# Sus scrofa N-myc and STAT interactor (NMI)

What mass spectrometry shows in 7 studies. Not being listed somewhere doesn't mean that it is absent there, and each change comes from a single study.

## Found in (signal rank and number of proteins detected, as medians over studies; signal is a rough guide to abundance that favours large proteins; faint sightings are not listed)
• jejunum; no. 1800 of 3500 (1 study)
• liver; no. 2400 of 5600 (1 study)
• endometrium; no. 2600 of 5100 (1 study)
• ileum; no. 2200 of 3300 (1 study)
• pancreas; no. 3300 of 6900 (1 study)
• duodenum; no. 2400 of 3500 (1 study)
• proximal colon; no. 2400 of 3500 (1 study)
• lung; no. 2900 of 4600 (1 study)
• lung; no. 3400 of 6100 (1 study)
• pancreatic ductal organoids; no. 4600 of 8300 (1 study)